Kryptolebias marmoratus XP_017277611.1 – phospholipid hydroperoxide glutathione peroxidase, mitochondrial-like

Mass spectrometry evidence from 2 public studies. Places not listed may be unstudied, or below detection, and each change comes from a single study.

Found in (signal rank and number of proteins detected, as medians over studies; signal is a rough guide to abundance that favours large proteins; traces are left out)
* brain  no. 270 of 810 (1 study)
* liver  no. 430 of 800 (1 study)
* forebrain  no. 770 of 1200 (1 study)